# Chlorocebus sabaeus CORO7 – Coronin

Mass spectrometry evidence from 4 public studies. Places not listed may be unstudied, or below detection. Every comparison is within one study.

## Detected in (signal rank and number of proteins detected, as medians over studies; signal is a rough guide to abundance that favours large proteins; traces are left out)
- COS-7 cells	rank 1900 of 7900 (1 study)
- Vero E6 cells	rank 1700 of 5100 (2 studies, 920 to 2500)
- Vero E6 cells (Chlorocebus sabaeus with Severe acute respiratory syndrome coronavirus 2)	rank 2200 of 4400 (3 studies, 1300 to 2500)